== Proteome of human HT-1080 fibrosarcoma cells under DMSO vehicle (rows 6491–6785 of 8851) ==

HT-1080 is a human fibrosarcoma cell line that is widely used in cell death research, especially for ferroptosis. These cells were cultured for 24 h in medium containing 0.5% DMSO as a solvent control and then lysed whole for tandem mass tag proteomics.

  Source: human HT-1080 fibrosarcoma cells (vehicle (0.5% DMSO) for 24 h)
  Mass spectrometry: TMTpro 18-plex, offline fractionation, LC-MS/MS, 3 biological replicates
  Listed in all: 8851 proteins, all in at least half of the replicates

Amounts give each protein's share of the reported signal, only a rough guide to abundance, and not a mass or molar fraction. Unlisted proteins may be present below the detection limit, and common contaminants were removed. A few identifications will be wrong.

rank,gene,name,amount (ppm)
6491,FKBP14,Peptidyl-prolyl cis-trans isomerase FKBP14,4.7
6492,PJA2,E3 ubiquitin-protein ligase Praja-2,4.7
6493,HINT3,Adenosine 5'-monophosphoramidase HINT3,4.7
6494,RAB11FIP2,Rab11 family-interacting protein 2,4.6
6495,ZFP36L2,mRNA decay activator protein ZFP36L2,4.6
6496,LARP6,La-related protein 6,4.6
6497,DNAJB9,DnaJ homolog subfamily B member 9,4.6
6498,MLYCD,"Malonyl-CoA decarboxylase, mitochondrial",4.6
6499,TMEM164,Transmembrane protein 164,4.6
6500,IFT122,"Isoform of Q9HBG6, Intraflagellar transport 122",4.6
6501,MTF1,Metal regulatory transcription factor 1,4.6
6502,HEMK2,Methyltransferase HEMK2,4.6
6503,RAB4B,Ras-related protein Rab-4B,4.6
6504,TOPORS,E3 ubiquitin-protein ligase Topors,4.6
6505,NPRL3,GATOR1 complex protein NPRL3,4.6
6506,IFT57,Intraflagellar transport protein 57 homolog,4.6
6507,TAF3,Transcription initiation factor TFIID subunit 3,4.6
6508,PIAS3,E3 SUMO-protein ligase PIAS3,4.6
6509,CBX6,Chromobox protein homolog 6,4.6
6510,RUNX3,Runt-related transcription factor 3,4.6
6511,NANP,N-acylneuraminate-9-phosphatase,4.6
6512,FKBP1B,Peptidyl-prolyl cis-trans isomerase FKBP1B,4.6
6513,CCNC,Cyclin-C,4.6
6514,ZNF274,Neurotrophin receptor-interacting factor homolog,4.6
6515,ABTB1,Ankyrin repeat and BTB/POZ domain-containing protein 1,4.6
6516,FEZ2,Fasciculation and elongation protein zeta-2,4.6
6517,ZNF580,Zinc finger protein 580,4.6
6518,KANSL2,"Isoform of Q9H9L4, KAT8 regulatory NSL complex subunit 2",4.6
6519,ARMCX1,Armadillo repeat-containing X-linked protein 1,4.6
6520,TNFAIP3,Tumor necrosis factor alpha-induced protein 3,4.6
6521,ILRUN,Protein ILRUN,4.6
6522,MAML1,Mastermind-like protein 1,4.6
6523,LY6K,Lymphocyte antigen 6K,4.5
6524,APH1B,Gamma-secretase subunit APH-1B,4.5
6525,SLC44A2,Choline transporter-like protein 2,4.5
6526,ESCO1,N-acetyltransferase ESCO1,4.5
6527,FAM98C,Protein FAM98C,4.5
6528,TRMT11,tRNA (guanine(10)-N(2))-methyltransferase TRMT11,4.5
6529,MTG2,Mitochondrial ribosome-associated GTPase 2,4.5
6530,FAM167A,Protein FAM167A,4.5
6531,WDR5B,WD repeat-containing protein 5B,4.5
6532,TWSG1,Twisted gastrulation protein homolog 1,4.5
6533,ENTPD4,Ectonucleoside triphosphate diphosphohydrolase 4,4.5
6534,AGFG2,Arf-GAP domain and FG repeat-containing protein 2,4.5
6535,NTAQ1,Protein N-terminal glutamine amidohydrolase,4.5
6536,UBL7,Ubiquitin-like protein 7,4.5
6537,SLC25A36,Solute carrier family 25 member 36,4.5
6538,CEP44,Centrosomal protein of 44 kDa,4.5
6539,HABP4,Intracellular hyaluronan-binding protein 4,4.5
6540,CENPX,Centromere protein X,4.5
6541,TRPC4AP,Short transient receptor potential channel 4-associated protein,4.5
6542,FGFR1,Fibroblast growth factor receptor 1,4.5
6543,STMN3,"Isoform of Q9NZ72, Stathmin 3",4.5
6544,SEC14L2,SEC14-like protein 2,4.5
6545,IFIT3,"Isoform of O14879, Interferon induced protein with tetratricopeptide repeats 3",4.5
6546,KIF21B,Kinesin-like protein KIF21B,4.5
6547,POC5,Centrosomal protein POC5,4.5
6548,CPEB4,Cytoplasmic polyadenylation element-binding protein 4,4.5
6549,TRAF3,TNF receptor-associated factor 3,4.5
6550,LIN37,Protein lin-37 homolog,4.5
6551,SRPX,Sushi repeat-containing protein SRPX,4.5
6552,NDFIP2,NEDD4 family-interacting protein 2,4.5
6553,DYNC1I1,Cytoplasmic dynein 1 intermediate chain 1,4.4
6554,SSX2IP,Afadin- and alpha-actinin-binding protein,4.4
6555,FARP2,"FERM, ARHGEF and pleckstrin domain-containing protein 2",4.4
6556,USF2,Upstream stimulatory factor 2,4.4
6557,RFX1,MHC class II regulatory factor RFX1,4.4
6558,NPTXR,"Isoform of O95502, Neuronal pentraxin receptor",4.4
6559,FAM168A,Protein FAM168A,4.4
6560,HMGXB3,"Isoform of Q12766, HMG-box containing 3",4.4
6561,NUDT16L1,Tudor-interacting repair regulator protein,4.4
6562,B3GNT2,"N-acetyllactosaminide beta-1,3-N-acetylglucosaminyltransferase 2",4.4
6563,PKNOX1,Homeobox protein PKNOX1,4.4
6564,BLTP1,"Isoform of Q2LD37, Bridge-like lipid transfer protein family member 1",4.4
6565,ECSCR,Endothelial cell-specific chemotaxis regulator,4.4
6566,ABHD13,Protein ABHD13,4.4
6567,STOM,Stomatin,4.4
6568,C1orf198,Uncharacterized protein C1orf198,4.4
6569,NBEA,"Isoform of Q8NFP9, Neurobeachin",4.4
6570,GID4,Glucose-induced degradation protein 4 homolog,4.4
6571,AP5B1,AP-5 complex subunit beta-1,4.4
6572,ARHGAP23,Rho GTPase-activating protein 23,4.4
6573,BRSK1,Serine/threonine-protein kinase BRSK1,4.4
6574,PUS10,tRNA pseudouridine synthase Pus10,4.4
6575,KAT6B,Histone acetyltransferase KAT6B,4.4
6576,ZFYVE26,"Isoform of Q68DK2, Zinc finger FYVE domain-containing protein 26",4.4
6577,RHBDF1,Inactive rhomboid protein 1,4.4
6578,RAB3IL1,Guanine nucleotide exchange factor for Rab-3A,4.4
6579,AP3S2,"Isoform of P59780, Adaptor related protein complex 3 subunit sigma 2",4.4
6580,GTSE1,G2 and S phase-expressed protein 1,4.4
6581,PUDP,Pseudouridine-5'-phosphatase,4.4
6582,SREBF2,Sterol regulatory element-binding protein 2,4.4
6583,SGMS1,Phosphatidylcholine:ceramide cholinephosphotransferase 1,4.4
6584,CENPL,Centromere protein L,4.4
6585,PET117,"Protein PET117 homolog, mitochondrial",4.4
6586,MYPN,"Isoform of Q86TC9, Myopalladin",4.4
6587,DCTN5,Dynactin subunit 5,4.3
6588,PCYOX1L,Prenylcysteine oxidase 1-like,4.3
6589,USP6NL,"Isoform of Q92738, USP6 N-terminal like",4.3
6590,ARL6,ADP-ribosylation factor-like protein 6,4.3
6591,PDCL,Phosducin-like protein,4.3
6592,RPGR,X-linked retinitis pigmentosa GTPase regulator,4.3
6593,FOXJ3,Forkhead box protein J3,4.3
6594,EIF1B,Eukaryotic translation initiation factor 1b,4.3
6595,TTL,Tubulin--tyrosine ligase,4.3
6596,SBF2,"Isoform of Q86WG5, SET binding factor 2",4.3
6597,LRRC42,Leucine-rich repeat-containing protein 42,4.3
6598,SH2B1,SH2B adapter protein 1,4.3
6599,DCP2,m7GpppN-mRNA hydrolase,4.3
6600,PHETA1,Sesquipedalian-1,4.3
6601,FBXL6,F-box/LRR-repeat protein 6,4.3
6602,CD320,CD320 antigen,4.3
6603,ICE2,Little elongation complex subunit 2,4.3
6604,RNF11,RING finger protein 11,4.3
6605,CGN,Cingulin,4.3
6606,PMAIP1,Phorbol-12-myristate-13-acetate-induced protein 1,4.3
6607,TBC1D9,TBC1 domain family member 9,4.3
6608,DTD2,D-aminoacyl-tRNA deacylase 2,4.3
6609,ETV5,ETS translocation variant 5,4.3
6610,RYK,"Isoform of P34925, Receptor like tyrosine kinase",4.3
6611,TLCD1,TLC domain-containing protein 1,4.3
6612,DIP2A,"Isoform of Q14689, Disco interacting protein 2 homolog A",4.2
6613,ZC3H10,Zinc finger CCCH domain-containing protein 10,4.2
6614,RNF24,RING finger protein 24,4.2
6615,ZNF740,Zinc finger protein 740,4.2
6616,ZNF646,Zinc finger protein 646,4.2
6617,CSGALNACT2,Chondroitin sulfate N-acetylgalactosaminyltransferase 2,4.2
6618,RANGRF,Ran guanine nucleotide release factor,4.2
6619,ZNF691,Zinc finger protein 691,4.2
6620,SNX33,Sorting nexin-33,4.2
6621,LIAT1,Protein LIAT1,4.2
6622,BAD,Bcl2-associated agonist of cell death,4.2
6623,C6orf47,Uncharacterized protein C6orf47,4.2
6624,KBTBD2,Kelch repeat and BTB domain-containing protein 2,4.2
6625,PALMD,Palmdelphin,4.2
6626,NSD1,"Histone-lysine N-methyltransferase, H3 lysine-36 specific",4.2
6627,POM121C,Nuclear envelope pore membrane protein POM 121C,4.2
6628,CCS,Copper chaperone for superoxide dismutase,4.2
6629,CRTC2,CREB-regulated transcription coactivator 2,4.2
6630,NAA40,N-alpha-acetyltransferase 40,4.2
6631,SPRY4,"Isoform of Q9C004, Sprouty RTK signaling antagonist 4",4.2
6632,ZSCAN26,"Isoform of Q16670, Zinc finger and SCAN domain containing 26",4.2
6633,XRCC3,DNA repair protein XRCC3,4.2
6634,ZNF324,Zinc finger protein 324A,4.2
6635,PCLO,Protein piccolo,4.2
6636,C9orf72,Guanine nucleotide exchange factor C9orf72,4.2
6637,COLGALT2,Procollagen galactosyltransferase 2,4.2
6638,BDH1,"D-beta-hydroxybutyrate dehydrogenase, mitochondrial",4.2
6639,PHF20,PHD finger protein 20,4.2
6640,SLC43A1,Large neutral amino acids transporter small subunit 3,4.2
6641,MAP3K15,Mitogen-activated protein kinase kinase kinase 15,4.2
6642,RFFL,E3 ubiquitin-protein ligase rififylin,4.2
6643,POLR3F,"Isoform of Q9H1D9, DNA-directed RNA polymerase III subunit RPC6",4.1
6644,Mgu,Uroporphyrinogen-III synthase,4.1
6645,LAMA1,Laminin subunit alpha-1,4.1
6646,DGAT1,Diacylglycerol O-acyltransferase 1,4.1
6647,BPGM,Bisphosphoglycerate mutase,4.1
6648,TSR3,18S rRNA aminocarboxypropyltransferase,4.1
6649,HIF1A,"Isoform of Q16665, Hypoxia-inducible factor 1-alpha",4.1
6650,CMTM7,CKLF-like MARVEL transmembrane domain-containing protein 7,4.1
6651,RHOB,Rho-related GTP-binding protein RhoB,4.1
6652,ACADS,"Short-chain specific acyl-CoA dehydrogenase, mitochondrial",4.1
6653,DGKH,Diacylglycerol kinase eta,4.1
6654,SLC35A5,UDP-sugar transporter protein SLC35A5,4.1
6655,TEX30,Testis-expressed protein 30,4.1
6656,LGALSL,Galectin-related protein,4.1
6657,KLHDC3,Kelch domain-containing protein 3,4.1
6658,TIMM17A,Mitochondrial import inner membrane translocase subunit Tim17-A,4.1
6659,ARRB1,Beta-arrestin-1,4.1
6660,RAD51C,DNA repair protein RAD51 homolog 3,4.1
6661,PIGX,"Isoform of Q8TBF5, Phosphatidylinositol-glycan biosynthesis class X protein",4.1
6662,CCDC80,Coiled-coil domain-containing protein 80,4.1
6663,MEX3A,RNA-binding protein MEX3A,4.1
6664,FAM20C,Extracellular serine/threonine protein kinase FAM20C,4.1
6665,CD33,Myeloid cell surface antigen CD33,4.1
6666,CAMLG,Guided entry of tail-anchored proteins factor CAMLG,4.1
6667,C2orf76,UPF0538 protein C2orf76,4.1
6668,MFSD8,Major facilitator superfamily domain-containing protein 8,4.1
6669,BORCS6,BLOC-1-related complex subunit 6,4.1
6670,MIB2,E3 ubiquitin-protein ligase MIB2,4.1
6671,EEF1AKMT1,EEF1A lysine methyltransferase 1,4.1
6672,DZIP3,E3 ubiquitin-protein ligase DZIP3,4.1
6673,STX1A,"Isoform of Q16623, Syntaxin 1A",4.1
6674,SLC38A7,Sodium-coupled neutral amino acid transporter 7,4.1
6675,COP1,E3 ubiquitin-protein ligase COP1,4.1
6676,MCM10,Protein MCM10 homolog,4.1
6677,NXN,Nucleoredoxin,4.1
6678,ABTB2,Ankyrin repeat and BTB/POZ domain-containing protein 2,4.1
6679,SEPTIN5,"Isoform of Q99719, Septin",4.1
6680,METAP1D,"Methionine aminopeptidase 1D, mitochondrial",4.1
6681,CDT1,DNA replication factor Cdt1,4.1
6682,ETNK1,"Isoform of Q9HBU6, Ethanolamine kinase 1",4.1
6683,BDP1,"Isoform of A6H8Y1, Transcription factor TFIIIB component B'' homolog",4
6684,MMAA,"Isoform of Q8IVH4, MMAA protein",4
6685,EVI2A,Protein EVI2A,4
6686,SS18L2,SS18-like protein 2,4
6687,PAN2,PAN2-PAN3 deadenylation complex catalytic subunit PAN2,4
6688,CCNE2,G1/S-specific cyclin-E2,4
6689,GPATCH2,G patch domain-containing protein 2,4
6690,CC2D2A,"Isoform of Q9P2K1, Coiled-coil and C2 domain containing 2A",4
6691,PRR14,Proline-rich protein 14,4
6692,VASN,Vasorin,4
6693,TMOD1,Tropomodulin-1,4
6694,WDR91,WD repeat-containing protein 91,4
6695,CHST11,Carbohydrate sulfotransferase 11,4
6696,HAUS2,HAUS augmin-like complex subunit 2,4
6697,GPN3,GPN-loop GTPase 3,4
6698,CHKA,Choline kinase alpha,4
6699,KDM4C,Lysine-specific demethylase 4C,4
6700,KLHL42,Kelch-like protein 42,4
6701,TNFRSF21,Tumor necrosis factor receptor superfamily member 21,4
6702,IFT140,Intraflagellar transport protein 140 homolog,4
6703,TMEM268,Transmembrane protein 268,4
6704,CARD8,Caspase recruitment domain-containing protein 8,4
6705,ANAPC13,Anaphase-promoting complex subunit 13,4
6706,RIC1,Guanine nucleotide exchange factor subunit RIC1,4
6707,GJC1,Gap junction gamma-1 protein,4
6708,MSL2,E3 ubiquitin-protein ligase MSL2,4
6709,PLEKHM1,Pleckstrin homology domain-containing family M member 1,4
6710,NAGPA,N-acetylglucosamine-1-phosphodiester alpha-N-acetylglucosaminidase,4
6711,ANKRD12,Ankyrin repeat domain-containing protein 12,4
6712,DOCK8,Dedicator of cytokinesis protein 8,4
6713,PPP1R12B,"Isoform of O60237, Protein phosphatase 1 regulatory subunit",4
6714,GLT8D1,Glycosyltransferase 8 domain-containing protein 1,4
6715,TMUB1,"Isoform of Q9BVT8, Transmembrane and ubiquitin like domain containing 1",4
6716,NFIB,"Isoform of O00712, Nuclear factor 1",4
6717,DESI2,Deubiquitinase DESI2,4
6718,ZNF234,Zinc finger protein 234,3.9
6719,COMMD1,COMM domain-containing protein 1,3.9
6720,PIGH,Phosphatidylinositol N-acetylglucosaminyltransferase subunit H,3.9
6721,AJUBA,LIM domain-containing protein ajuba,3.9
6722,MFSD11,UNC93-like protein MFSD11,3.9
6723,MTSS2,Protein MTSS 2,3.9
6724,D2HGDH,"D-2-hydroxyglutarate dehydrogenase, mitochondrial",3.9
6725,RNF19B,E3 ubiquitin-protein ligase RNF19B,3.9
6726,CHIC2,Cysteine-rich hydrophobic domain-containing protein 2,3.9
6727,N4BP2L2,"Isoform of Q92802, NEDD4 binding protein 2 like 2",3.9
6728,SSH1,Protein phosphatase Slingshot homolog 1,3.9
6729,CHKB,Choline/ethanolamine kinase,3.9
6730,OPLAH,5-oxoprolinase,3.9
6731,CDC7,Cell division cycle 7-related protein kinase,3.9
6732,PTPRU,Receptor-type tyrosine-protein phosphatase U,3.9
6733,FBXL17,F-box/LRR-repeat protein 17,3.9
6734,JAK2,Tyrosine-protein kinase JAK2,3.9
6735,DNASE2,Deoxyribonuclease-2-alpha,3.9
6736,EIF5A2,Eukaryotic translation initiation factor 5A-2,3.9
6737,DYNC2I2,Cytoplasmic dynein 2 intermediate chain 2,3.9
6738,UVSSA,"Isoform of Q2YD98, UV-stimulated scaffold protein A",3.9
6739,ARMCX4,Armadillo repeat-containing X-linked protein 4,3.9
6740,FKBPL,FK506-binding protein-like,3.9
6741,TTC38,Tetratricopeptide repeat protein 38,3.9
6742,N4BP2,NEDD4-binding protein 2,3.8
6743,ZRSR2,"Isoform of Q15696, Zinc finger CCCH-type, RNA binding motif and serine/arginine rich 2",3.8
6744,SSBP4,Single-stranded DNA-binding protein 4,3.8
6745,TARBP1,tRNA (guanosine(18)-2'-O)-methyltransferase TARBP1,3.8
6746,IRF2,"Isoform of P14316, Interferon regulatory factor 2",3.8
6747,CHSY1,Chondroitin sulfate synthase 1,3.8
6748,FBXL19,F-box/LRR-repeat protein 19,3.8
6749,NTAN1,Protein N-terminal asparagine amidohydrolase,3.8
6750,FBXW2,F-box/WD repeat-containing protein 2,3.8
6751,GPR89B,Golgi pH regulator B,3.8
6752,EAF1,ELL-associated factor 1,3.8
6753,NAA38,"Isoform of Q9BRA0, N-alpha-acetyltransferase 38, NatC auxiliary subunit",3.8
6754,ELL2,RNA polymerase II elongation factor ELL2,3.8
6755,EVL,Ena/VASP-like protein,3.8
6756,DHRSX,Polyprenol dehydrogenase,3.8
6757,DNASE1L1,Deoxyribonuclease-1-like 1,3.8
6758,OTULINL,Inactive ubiquitin thioesterase OTULINL,3.8
6759,CD99L2,CD99 antigen-like protein 2,3.8
6760,NKAP,NF-kappa-B-activating protein,3.8
6761,PAG1,Phosphoprotein associated with glycosphingolipid-enriched microdomains 1,3.8
6762,PPRC1,Peroxisome proliferator-activated receptor gamma coactivator-related protein 1,3.8
6763,BCLAF3,BCLAF1 and THRAP3 family member 3,3.8
6764,ASNSD1,Asparagine synthetase domain-containing protein 1,3.8
6765,ATG4C,Cysteine protease ATG4C,3.8
6766,RAB8B,Ras-related protein Rab-8B,3.8
6767,CASP6,Caspase-6,3.8
6768,ARMCX5,Armadillo repeat-containing X-linked protein 5,3.8
6769,MTIF3,"Translation initiation factor IF-3, mitochondrial",3.8
6770,C1GALT1C1,C1GALT1-specific chaperone 1,3.8
6771,CADPS2,Calcium-dependent secretion activator 2,3.8
6772,ALKBH3,Alpha-ketoglutarate-dependent dioxygenase alkB homolog 3,3.8
6773,CENPO,Centromere protein O,3.8
6774,ARMH3,Armadillo-like helical domain-containing protein 3,3.7
6775,PPM1L,Protein phosphatase 1L,3.7
6776,PRDM15,PR domain zinc finger protein 15,3.7
6777,MAPK12,Mitogen-activated protein kinase 12,3.7
6778,PCGF2,Polycomb group RING finger protein 2,3.7
6779,GLI2,"Isoform of P10070, GLI family zinc finger 2",3.7
6780,ORAI1,Calcium release-activated calcium channel protein 1,3.7
6781,HDAC6,Protein deacetylase HDAC6,3.7
6782,DCAF16,DDB1- and CUL4-associated factor 16,3.7
6783,MRPS18C,Small ribosomal subunit protein bS18m,3.7
6784,AKAP10,"A-kinase anchor protein 10, mitochondrial",3.7
6785,CAPRIN2,"Isoform of Q6IMN6, Caprin family member 2",3.7